# Amuc_1584 – Type II secretion system protein in Akkermansia muciniphila [B2ULL7]

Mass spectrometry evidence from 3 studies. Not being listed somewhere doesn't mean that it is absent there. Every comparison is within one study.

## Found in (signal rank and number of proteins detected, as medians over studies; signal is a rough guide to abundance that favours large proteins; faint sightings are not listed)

cultured cells | no. 280 of 1100 (2 studies, 160 to 410)
feces (Mus musculus with Bacteroides caecimuris with Akkermansia muciniphila) | no. 1300 of 3900 (1 study)

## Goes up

added Akkermansia muciniphila vs Bacteroides caecimuris alone, in control mice — feces of gnotobiotic mice colonized with Bacteroides caecimuris — quantified only in wild type, +Akkermansia (n=6)
added Akkermansia muciniphila vs Bacteroides caecimuris alone, in Hsp60-deleted mice — feces of gnotobiotic mice colonized with Bacteroides caecimuris — quantified only in Hsp60 deletion, +Akkermansia (n=6)